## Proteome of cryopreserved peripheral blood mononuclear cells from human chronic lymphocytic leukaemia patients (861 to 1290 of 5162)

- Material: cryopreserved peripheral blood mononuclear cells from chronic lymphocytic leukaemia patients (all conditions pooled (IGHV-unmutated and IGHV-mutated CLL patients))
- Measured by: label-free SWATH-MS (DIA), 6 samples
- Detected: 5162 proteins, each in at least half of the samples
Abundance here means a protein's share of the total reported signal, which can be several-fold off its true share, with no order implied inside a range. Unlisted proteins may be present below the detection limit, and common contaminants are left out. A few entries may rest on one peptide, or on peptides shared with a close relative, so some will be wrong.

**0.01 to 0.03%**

| gene | protein name |
| --- | --- |
| ABCB7 | Iron-sulfur clusters transporter ABCB7, mitochondrial |
| ACAA1 | 3-ketoacyl-CoA thiolase, peroxisomal |
| ACAD8 | Isobutyryl-CoA dehydrogenase, mitochondrial |
| ACO1 | Cytoplasmic aconitate hydratase |
| ACSF2 | Medium-chain acyl-CoA ligase ACSF2, mitochondrial |
| ACSL1 | Long-chain-fatty-acid--CoA ligase 1 |
| ACSL5 | Long-chain-fatty-acid--CoA ligase 5 |
| ACTG1 | Actin, cytoplasmic 2 |
| ACTR1A | Alpha-centractin |
| ADPRH | ADP-ribosylhydrolase ARH1 |
| AIDA | Axin interactor, dorsalization-associated protein |
| AIP | AH receptor-interacting protein |
| ALAD | Delta-aminolevulinic acid dehydratase |
| ANP32E | Acidic leucine-rich nuclear phosphoprotein 32 family member E |
| AP2B1 | AP-2 complex subunit beta |
| AP3D1 | AP-3 complex subunit delta-1 |
| APBB1IP | Amyloid beta A4 precursor protein-binding family B member 1-interacting protein |
| APMAP | Adipocyte plasma membrane-associated protein |
| ARAP1 | Arf-GAP with Rho-GAP domain, ANK repeat and PH domain-containing protein 1 |
| ARF6 | ADP-ribosylation factor 6 |
| ARHGAP24 | Rho GTPase-activating protein 24 |
| ARHGAP4 | Rho GTPase-activating protein 4 |
| ARHGEF2 | Rho guanine nucleotide exchange factor 2 |
| ARHGEF6 | Rho guanine nucleotide exchange factor 6 |
| ARID1B | AT-rich interactive domain-containing protein 1B |
| ARID4B | AT-rich interactive domain-containing protein 4B |
| ATAD3A | ATPase family AAA domain-containing protein 3A |
| ATP2A2 | Sarcoplasmic/endoplasmic reticulum calcium ATPase 2 |
| ATRX | Transcriptional regulator ATRX |
| ATXN10 | Ataxin-10 |
| BABAM1 | BRISC and BRCA1-A complex member 1 |
| BASP1 | Brain acid soluble protein 1 |
| BCAT2 | Branched-chain-amino-acid aminotransferase, mitochondrial |
| BCKDHA | 2-oxoisovalerate dehydrogenase subunit alpha, mitochondrial |
| BCKDHB | 2-oxoisovalerate dehydrogenase subunit beta, mitochondrial |
| BCL2L13 | Bcl-2-like protein 13 |
| BCLAF1 | Bcl-2-associated transcription factor 1 |
| BIN1 | Myc box-dependent-interacting protein 1 |
| BIN2 | Bridging integrator 2 |
| BLOC1S3 | Biogenesis of lysosome-related organelles complex 1 subunit 3 |
| BOD1L1 | Biorientation of chromosomes in cell division protein 1-like 1 |
| BOP1 | Ribosome biogenesis protein BOP1 |
| BRD4 | Bromodomain-containing protein 4 |
| BZW1 | eIF5-mimic protein 2 |
| C1QBP | Complement component 1 Q subcomponent-binding protein, mitochondrial |
| C8orf82 | UPF0598 protein C8orf82 |
| CAB39 | Calcium-binding protein 39 |
| CACYBP | Calcyclin-binding protein |
| CAPN2 | Calpain-2 catalytic subunit |
| CARMIL1 | F-actin-uncapping protein LRRC16A |
| CARS1 | Cysteine--tRNA ligase, cytoplasmic |
| CD47 | Leukocyte surface antigen CD47 |
| CD5 | T-cell surface glycoprotein CD5 |
| CDK5RAP3 | CDK5 regulatory subunit-associated protein 3 |
| CELF2 | CUGBP Elav-like family member 2 |
| CEPT1 | Choline/ethanolaminephosphotransferase 1 |
| CHAMP1 | Chromosome alignment-maintaining phosphoprotein 1 |
| CHCHD2 | Coiled-coil-helix-coiled-coil-helix domain-containing protein 2 |
| CHDH | Choline dehydrogenase, mitochondrial |
| CHERP | Calcium homeostasis endoplasmic reticulum protein |
| CISD2 | CDGSH iron-sulfur domain-containing protein 2 |
| CLIC4 | Chloride intracellular channel protein 4 |
| CLINT1 | Clathrin interactor 1 |
| COMT | Catechol O-methyltransferase |
| CPSF3 | Cleavage and polyadenylation specificity factor subunit 3 |
| CPT1A | Carnitine O-palmitoyltransferase 1, liver isoform |
| CPT2 | Carnitine O-palmitoyltransferase 2, mitochondrial |
| CSTF1 | Cleavage stimulation factor subunit 1 |
| CSTF2 | Cleavage stimulation factor subunit 2 |
| CSTF2T | Cleavage stimulation factor subunit 2 tau variant |
| CSTF3 | Cleavage stimulation factor subunit 3 |
| CTSD | Cathepsin D |
| CTSS | Cathepsin S |
| CUL5 | Cullin-5 |
| CUTC | Copper homeostasis protein cutC homolog |
| CWF19L1 | CWF19-like protein 1 |
| CYP20A1 | Cytochrome P450 20A1 |
| DBI | Acyl-CoA-binding protein |
| DBT | Lipoamide acyltransferase component of branched-chain alpha-keto acid dehydrogenase complex, mitochondrial |
| DCPS | m7GpppX diphosphatase |
| DDAH2 | Putative hydrolase DDAH2 |
| DDX27 | Probable ATP-dependent RNA helicase DDX27 |
| DDX41 | Probable ATP-dependent RNA helicase DDX41 |
| DERA | Deoxyribose-phosphate aldolase |
| DFFA | DNA fragmentation factor subunit alpha |
| DGLUCY | D-glutamate cyclase, mitochondrial |
| DHRS4 | Dehydrogenase/reductase SDR family member 4 |
| DHRS7 | Dehydrogenase/reductase SDR family member 7 |
| DIS3 | Exosome complex exonuclease RRP44 |
| DKC1 | H/ACA ribonucleoprotein complex subunit DKC1 |
| DNAJA2 | DnaJ homolog subfamily A member 2 |
| DNAJB11 | DnaJ homolog subfamily B member 11 |
| DNAJC10 | DnaJ homolog subfamily C member 10 |
| DNM1L | Dynamin-1-like protein |
| DPM1 | Dolichol-phosphate mannosyltransferase subunit 1 |
| DPP7 | Dipeptidyl peptidase 2 |
| DPYSL2 | Dihydropyrimidinase-related protein 2 |
| DR1 | Protein Dr1 |
| DRG1 | Developmentally-regulated GTP-binding protein 1 |
| ECHDC1 | Ethylmalonyl-CoA decarboxylase |
| ECPAS | Proteasome adapter and scaffold protein ECM29 |
| EIF3D | Eukaryotic translation initiation factor 3 subunit D |
| EIF3I | Eukaryotic translation initiation factor 3 subunit I |
| EIF3J | Eukaryotic translation initiation factor 3 subunit J |
| EIF4B | Eukaryotic translation initiation factor 4B |
| EIF4G1 | Eukaryotic translation initiation factor 4 gamma 1 |
| EIF5 | Eukaryotic translation initiation factor 5 |
| ELF1 | ETS-related transcription factor Elf-1 |
| ELP1 | Elongator complex protein 1 |
| EMC1 | ER membrane protein complex subunit 1 |
| EMD | Emerin |
| EMG1 | Ribosomal RNA small subunit methyltransferase NEP1 |
| EML3 | Echinoderm microtubule-associated protein-like 3 |
| ENGASE | Cytosolic endo-beta-N-acetylglucosaminidase |
| EPB41 | Protein 4.1 |
| EPS15 | Epidermal growth factor receptor substrate 15 |
| ERLIN2 | Erlin-2 |
| ESYT2 | Extended synaptotagmin-2 |
| EXOSC10 | Exosome complex component 10 |
| EXOSC2 | Exosome complex component RRP4 |
| EXOSC6 | Exosome complex component MTR3 |
| EXOSC9 | Exosome complex component RRP45 |
| F11R | Junctional adhesion molecule A |
| FAM120A | Constitutive coactivator of PPAR-gamma-like protein 1 |
| FAM3C | Protein FAM3C |
| FAM98B | Protein FAM98B |
| FASN | Fatty acid synthase |
| FBL | rRNA 2'-O-methyltransferase fibrillarin |
| FGD2 | FYVE, RhoGEF and PH domain-containing protein 2 |
| FIP1L1 | Pre-mRNA 3'-end-processing factor FIP1 |
| FIS1 | Mitochondrial fission 1 protein |
| FKBP8 | Peptidyl-prolyl cis-trans isomerase FKBP8 |
| FRYL | Protein furry homolog-like |
| FUBP3 | Far upstream element-binding protein 3 |
| GABPA | GA-binding protein alpha chain |
| GBP2 | Guanylate-binding protein 2 |
| GCLC | Glutamate--cysteine ligase catalytic subunit |
| GFM1 | Elongation factor G, mitochondrial |
| GFUS | GDP-L-fucose synthase |
| GLRX3 | Glutaredoxin-3 |
| GMPPB | Mannose-1-phosphate guanylyltransferase catalytic subunit beta |
| GMPS | GMP synthase [glutamine-hydrolyzing] |
| GNA13 | Guanine nucleotide-binding protein subunit alpha-13 |
| GNB2 | Guanine nucleotide-binding protein G(I)/G(S)/G(T) subunit beta-2 |
| GNPDA1 | Glucosamine-6-phosphate deaminase 1 |
| GOLGA3 | Golgin subfamily A member 3 |
| GOT1 | Aspartate aminotransferase, cytoplasmic |
| GPS1 | COP9 signalosome complex subunit 1 |
| GPX1 | Glutathione peroxidase 1 |
| GPX4 | Phospholipid hydroperoxide glutathione peroxidase GPX4 |
| GRK2 | Beta-adrenergic receptor kinase 1 |
| GTF2B | Transcription initiation factor IIB |
| H2AC21 | Histone H2A type 2-B |
| H6PD | GDH/6PGL endoplasmic bifunctional protein |
| HARS1 | Histidine--tRNA ligase, cytoplasmic |
| HDAC1 | Histone deacetylase 1 |
| HEATR5B | HEAT repeat-containing protein 5B |
| HIBADH | 3-hydroxyisobutyrate dehydrogenase, mitochondrial |
| HIRA | Protein HIRA |
| HLA-DOA | HLA class II histocompatibility antigen, DO alpha chain |
| HLA-DQB1 | HLA class II histocompatibility antigen, DQ beta 1 chain |
| HNRNPH3 | Heterogeneous nuclear ribonucleoprotein H3 |
| HSD17B12 | Very-long-chain 3-oxoacyl-CoA reductase |
| HTATSF1 | 17S U2 SnRNP complex component HTATSF1 |
| HTT | Huntingtin |
| HVCN1 | Voltage-gated hydrogen channel 1 |
| IBA57 | Iron-sulfur cluster assembly factor IBA57, mitochondrial |
| IDH1 | Isocitrate dehydrogenase [NADP] cytoplasmic |
| IGF2R | Cation-independent mannose-6-phosphate receptor |
| IGKC | Immunoglobulin kappa constant |
| INTS1 | Integrator complex subunit 1 |
| ITGB1 | Integrin beta-1 |
| ITGB2 | Integrin beta-2 |
| KDM1A | Lysine-specific histone demethylase 1A |
| KDM2A | Lysine-specific demethylase 2A |
| KIF2A | Kinesin-like protein KIF2A |
| KLHL14 | Kelch-like protein 14 |
| KMO | Kynurenine 3-monooxygenase |
| KYAT3 | Kynurenine--oxoglutarate transaminase 3 |
| LAMTOR1 | Ragulator complex protein LAMTOR1 |
| LAMTOR2 | Ragulator complex protein LAMTOR2 |
| LANCL1 | Glutathione S-transferase LANCL1 |
| LAS1L | Ribosomal biogenesis protein LAS1L |
| LGALS1 | Galectin-1 |
| LHPP | Phospholysine phosphohistidine inorganic pyrophosphate phosphatase |
| LMAN1 | Protein ERGIC-53 |
| LMAN2 | Vesicular integral-membrane protein VIP36 |
| LRBA | Lipopolysaccharide-responsive and beige-like anchor protein |
| LRRC40 | Leucine-rich repeat-containing protein 40 |
| LRRC59 | Leucine-rich repeat-containing protein 59 |
| LRWD1 | Leucine-rich repeat and WD repeat-containing protein 1 |
| LSM4 | U6 snRNA-associated Sm-like protein LSm4 |
| LSM7 | U6 snRNA-associated Sm-like protein LSm7 |
| LSM8 | U6 snRNA-associated Sm-like protein LSm8 |
| LUC7L2 | Putative RNA-binding protein Luc7-like 2 |
| LUC7L3 | Luc7-like protein 3 |
| LYZ | Lysozyme C |
| MACF1 | Microtubule-actin cross-linking factor 1, isoforms 1/2/3/4/5 |
| MAP1S | Microtubule-associated protein 1S |
| MAP4 | Microtubule-associated protein 4 |
| MAPRE1 | Microtubule-associated protein RP/EB family member 1 |
| MCM6 | DNA replication licensing factor MCM6 |
| MICAL1 | [F-actin]-monooxygenase MICAL1 |
| MMUT | Methylmalonyl-CoA mutase, mitochondrial |
| MPDU1 | Mannose-P-dolichol utilization defect 1 protein |
| MPG | DNA-3-methyladenine glycosylase |
| MRPL13 | Large ribosomal subunit protein uL13m |
| MS4A1 | B-lymphocyte antigen CD20 |
| MSH2 | DNA mismatch repair protein Msh2 |
| MSI2 | RNA-binding protein Musashi homolog 2 |
| MTA2 | Metastasis-associated protein MTA2 |
| MX1 | Interferon-induced GTP-binding protein Mx1 |
| MX2 | Interferon-induced GTP-binding protein Mx2 |
| NAA15 | N-alpha-acetyltransferase 15, NatA auxiliary subunit |
| NANS | N-acetylneuraminate-9-phosphate synthase |
| NARS1 | Asparagine--tRNA ligase, cytoplasmic |
| NBN | Nibrin |
| NCF1 | Neutrophil cytosol factor 1 |
| NCKAP1L | Nck-associated protein 1-like |
| NCOR1 | Nuclear receptor corepressor 1 |
| NDUFA10 | NADH dehydrogenase [ubiquinone] 1 alpha subcomplex subunit 10, mitochondrial |
| NDUFA8 | NADH dehydrogenase [ubiquinone] 1 alpha subcomplex subunit 8 |
| NDUFAB1 | Acyl carrier protein, mitochondrial |
| NDUFB1 | NADH dehydrogenase [ubiquinone] 1 beta subcomplex subunit 1 |
| NDUFB10 | NADH dehydrogenase [ubiquinone] 1 beta subcomplex subunit 10 |
| NELFCD | Negative elongation factor C/D |
| NFYC | Nuclear transcription factor Y subunit gamma |
| NIPBL | Nipped-B-like protein |
| NIPSNAP2 | Protein NipSnap homolog 2 |
| NIT2 | Omega-amidase NIT2 |
| NPLOC4 | Nuclear protein localization protein 4 homolog |
| NT5DC1 | 5'-nucleotidase domain-containing protein 1 |
| NUDT16L1 | Tudor-interacting repair regulator protein |
| NUP107 | Nuclear pore complex protein Nup107 |
| NUP188 | Nucleoporin NUP188 |
| NUP35 | Nucleoporin NUP35 |
| NUP37 | Nucleoporin Nup37 |
| NUP54 | Nucleoporin p54 |
| NUP62 | Nuclear pore glycoprotein p62 |
| NUP85 | Nuclear pore complex protein Nup85 |
| OAS2 | 2'-5'-oligoadenylate synthase 2 |
| OAS3 | 2'-5'-oligoadenylate synthase 3 |
| OGFR | Opioid growth factor receptor |
| OSGEP | tRNA N6-adenosine threonylcarbamoyltransferase |
| OTUB1 | Ubiquitin thioesterase OTUB1 |
| PACS1 | Phosphofurin acidic cluster sorting protein 1 |
| PAFAH1B1 | Platelet-activating factor acetylhydrolase IB subunit beta |
| PAX5 | Paired box protein Pax-5 |
| PCNA | Proliferating cell nuclear antigen |
| PCNP | PEST proteolytic signal-containing nuclear protein |
| PCNT | Pericentrin |
| PDCD6 | Programmed cell death protein 6 |
| PDE12 | 2',5'-phosphodiesterase 12 |
| PDP1 | [Pyruvate dehydrogenase [acetyl-transferring]]-phosphatase 1, mitochondrial |
| PDS5B | Sister chromatid cohesion protein PDS5 homolog B |
| PEF1 | Peflin |
| PEPD | Xaa-Pro dipeptidase |
| PEX1 | Peroxisomal ATPase PEX1 |
| PFKL | ATP-dependent 6-phosphofructokinase, liver type |
| PFKM | ATP-dependent 6-phosphofructokinase, muscle type |
| PIK3R4 | Phosphoinositide 3-kinase regulatory subunit 4 |
| PITRM1 | Presequence protease, mitochondrial |
| PNKP | Bifunctional polynucleotide phosphatase/kinase |
| POLR2E | DNA-directed RNA polymerases I, II, and III subunit RPABC1 |
| POR | NADPH--cytochrome P450 reductase |
| PPA1 | Inorganic pyrophosphatase |
| PPA2 | Inorganic pyrophosphatase 2, mitochondrial |
| PPCS | Phosphopantothenate--cysteine ligase |
| PPIH | Peptidyl-prolyl cis-trans isomerase H |
| PPIL1 | Peptidyl-prolyl cis-trans isomerase-like 1 |
| PPM1G | Protein phosphatase 1G |
| PPP1R9B | Neurabin-2 |
| PPP3CA | Protein phosphatase 3 catalytic subunit alpha |
| PPP6R1 | Serine/threonine-protein phosphatase 6 regulatory subunit 1 |
| PPWD1 | Peptidylprolyl isomerase domain and WD repeat-containing protein 1 |
| PQBP1 | Polyglutamine-binding protein 1 |
| PRKCD | Protein kinase C delta type |
| PRMT1 | Protein arginine N-methyltransferase 1 |
| PRP4K | Serine/threonine-protein kinase PRP4 homolog |
| PRPF38B | Pre-mRNA-splicing factor 38B |
| PRPF4 | U4/U6 small nuclear ribonucleoprotein Prp4 |
| PRPSAP2 | Phosphoribosyl pyrophosphate synthase-associated protein 2 |
| PSAP | Prosaposin |
| PSIP1 | PC4 and SFRS1-interacting protein |
| PSMA5 | Proteasome subunit alpha type-5 |
| PSMB4 | Proteasome subunit beta type-4 |
| PSMC4 | 26S proteasome regulatory subunit 6B |
| PSMC5 | 26S proteasome regulatory subunit 8 |
| PSMD12 | 26S proteasome non-ATPase regulatory subunit 12 |
| PSMD14 | 26S proteasome non-ATPase regulatory subunit 14 |
| PSMD6 | 26S proteasome non-ATPase regulatory subunit 6 |
| PSMD9 | 26S proteasome non-ATPase regulatory subunit 9 |
| PTGES3 | Prostaglandin E synthase 3 |
| PTK2B | Protein-tyrosine kinase 2-beta |
| PTPN11 | Tyrosine-protein phosphatase non-receptor type 11 |
| PTPN7 | Tyrosine-protein phosphatase non-receptor type 7 |
| PURA | Transcriptional activator protein Pur-alpha |
| PWP2 | Periodic tryptophan protein 2 homolog |
| RAB14 | Ras-related protein Rab-14 |
| RAB3GAP2 | Rab3 GTPase-activating protein non-catalytic subunit |
| RAB8A | Ras-related protein Rab-8A |
| RALGPS2 | Ras-specific guanine nucleotide-releasing factor RalGPS2 |
| RANBP3 | Ran-binding protein 3 |
| RANGAP1 | Ran GTPase-activating protein 1 |
| RASAL3 | RAS protein activator like-3 |
| RBM17 | Splicing factor 45 |
| RBM26 | RNA-binding protein 26 |
| RCC1 | Regulator of chromosome condensation |
| RCC2 | Protein RCC2 |
| RDH11 | Retinol dehydrogenase 11 |
| RDH14 | Retinol dehydrogenase 14 |
| RFC5 | Replication factor C subunit 5 |
| RIC8A | Chaperone Ric-8A |
| RIPOR2 | Rho family-interacting cell polarization regulator 2 |
| RNF213 | E3 ubiquitin-protein ligase RNF213 |
| RNPEP | Aminopeptidase B |
| RO60 | RNA-binding protein RO60 |
| ROCK1 | Rho-associated protein kinase 1 |
| RPA2 | Replication protein A 32 kDa subunit |
| RPL22 | Large ribosomal subunit protein eL22 |
| RPL27 | Large ribosomal subunit protein eL27 |
| RPL6 | Large ribosomal subunit protein eL6 |
| RPL7 | Large ribosomal subunit protein uL30 |
| RPRD1B | Regulation of nuclear pre-mRNA domain-containing protein 1B |
| RPS10 | Small ribosomal subunit protein eS10 |
| RPS11 | Small ribosomal subunit protein uS17 |
| RPS14 | Small ribosomal subunit protein uS11 |
| RPS16 | Small ribosomal subunit protein uS9 |
| RPS21 | Small ribosomal subunit protein eS21 |
| RPS3A | Small ribosomal subunit protein eS1 |
| RPS8 | Small ribosomal subunit protein eS8 |
| RPS9 | Small ribosomal subunit protein uS4 |
| RTCA | RNA 3'-terminal phosphate cyclase |
| S100A6 | Protein S100-A6 |
| SACM1L | Phosphatidylinositol-3-phosphatase SAC1 |
| SAMHD1 | Deoxynucleoside triphosphate triphosphohydrolase SAMHD1 |
| SCRN1 | Secernin-1 |
| SEC61B | Protein transport protein Sec61 subunit beta |
| SENP7 | Sentrin-specific protease 7 |
| SEPHS1 | Selenide, water dikinase 1 |
| SEPTIN2 | Septin-2 |
| SERPINB8 | Serpin B8 |
| SFXN3 | Sideroflexin-3 |
| SH3BGRL | Adapter SH3BGRL |
| SHARPIN | Sharpin |
| SKIC2 | Superkiller complex protein 2 |
| SLC25A24 | Mitochondrial adenyl nucleotide antiporter SLC25A24 |
| SLC25A6 | ADP/ATP translocase 3 |
| SLIRP | SRA stem-loop-interacting RNA-binding protein, mitochondrial |
| SLTM | SAFB-like transcription modulator |
| SMARCA2 | SWI/SNF-related matrix-associated actin-dependent regulator of chromatin subfamily A member 2 |
| SMARCB1 | SWI/SNF-related matrix-associated actin-dependent regulator of chromatin subfamily B member 1 |
| SNAP23 | Synaptosomal-associated protein 23 |
| SNRNP40 | U5 small nuclear ribonucleoprotein 40 kDa protein |
| SPRYD4 | SPRY domain-containing protein 4 |
| SRP72 | Signal recognition particle subunit SRP72 |
| SRPRA | Signal recognition particle receptor subunit alpha |
| SRPRB | Signal recognition particle receptor subunit beta |
| SRSF2 | Serine/arginine-rich splicing factor 2 |
| SRSF4 | Serine/arginine-rich splicing factor 4 |
| SRSF6 | Serine/arginine-rich splicing factor 6 |
| SSR1 | Translocon-associated protein subunit alpha |
| SSR4 | Translocon-associated protein subunit delta |
| SSRP1 | FACT complex subunit SSRP1 |
| STAG1 | Cohesin subunit SA-1 |
| STAT3 | Signal transducer and activator of transcription 3 |
| STOM | Stomatin |
| STRIP1 | Striatin-interacting protein 1 |
| STT3A | Dolichyl-diphosphooligosaccharide--protein glycosyltransferase subunit STT3A |
| STX7 | Syntaxin-7 |
| STXBP3 | Syntaxin-binding protein 3 |
| SUB1 | Activated RNA polymerase II transcriptional coactivator p15 |
| SUPT6H | Transcription elongation factor SPT6 |
| SYNE1 | Nesprin-1 |
| TASOR | Protein TASOR |
| TBC1D10C | Carabin |
| TBC1D5 | TBC1 domain family member 5 |
| TBCA | Tubulin-specific chaperone A |
| TBCB | Tubulin-folding cofactor B |
| THBS1 | Thrombospondin-1 |
| TIMM13 | Mitochondrial import inner membrane translocase subunit Tim13 |
| TIMM44 | Mitochondrial import inner membrane translocase subunit TIM44 |
| TKFC | Triokinase/FMN cyclase |
| TMED10 | Transmembrane emp24 domain-containing protein 10 |
| TMEM33 | Transmembrane protein 33 |
| TMOD3 | Tropomodulin-3 |
| TMX3 | Protein disulfide-isomerase TMX3 |
| TNFAIP8 | Tumor necrosis factor alpha-induced protein 8 |
| TOMM40 | Mitochondrial import receptor subunit TOM40 homolog |
| TOR1AIP1 | Torsin-1A-interacting protein 1 |
| TP53BP1 | TP53-binding protein 1 |
| TPD52 | Tumor protein D52 |
| TPD52L2 | Tumor protein D54 |
| TRA2B | Transformer-2 protein homolog beta |
| TRAF3IP3 | TRAF3-interacting JNK-activating modulator |
| TRIM22 | E3 ubiquitin-protein ligase TRIM22 |
| TRNT1 | CCA tRNA nucleotidyltransferase 1, mitochondrial |
| TSFM | Elongation factor Ts, mitochondrial |
| TTLL12 | Tubulin--tyrosine ligase-like protein 12 |
| TXNDC12 | Thioredoxin domain-containing protein 12 |
| TXNL1 | Thioredoxin-like protein 1 |
| TYK2 | Non-receptor tyrosine-protein kinase TYK2 |
| UBE2M | NEDD8-conjugating enzyme Ubc12 |
| UBE2V1 | Ubiquitin-conjugating enzyme E2 variant 1 |
| UBE3A | Ubiquitin-protein ligase E3A |
| UBR4 | E3 ubiquitin-protein ligase UBR4 |
| UFD1 | Ubiquitin recognition factor in ER-associated degradation protein 1 |
| UMPS | Uridine 5'-monophosphate synthase |
| UQCRB | Cytochrome b-c1 complex subunit 7 |
| USP11 | Ubiquitin carboxyl-terminal hydrolase 11 |
| USP24 | Ubiquitin carboxyl-terminal hydrolase 24 |
| USP9X | Ubiquitin carboxyl-terminal hydrolase 9X |
| VIRMA | Protein virilizer homolog |
| VPS11 | Vacuolar protein sorting-associated protein 11 homolog |
| WASF2 | Actin-binding protein WASF2 |
| WASHC5 | WASH complex subunit 5 |
| WDR11 | WD repeat-containing protein 11 |
| WDR18 | WD repeat-containing protein 18 |
| WDR33 | pre-mRNA 3' end processing protein WDR33 |
| WDR91 | WD repeat-containing protein 91 |
| WRNIP1 | ATPase WRNIP1 |
| XAB2 | Pre-mRNA-splicing factor SYF1 |
| XPO5 | Exportin-5 |
| XRCC1 | DNA repair protein XRCC1 |
| ZC3H11A | Zinc finger CCCH domain-containing protein 11A |
| ZFR | Zinc finger RNA-binding protein |
| ZHX2 | Zinc fingers and homeoboxes protein 2 |
| ZNF207 | BUB3-interacting and GLEBS motif-containing protein ZNF207 |
| ZNF638 | Zinc finger protein 638 |
| ZRANB2 | Zinc finger Ran-binding domain-containing protein 2 |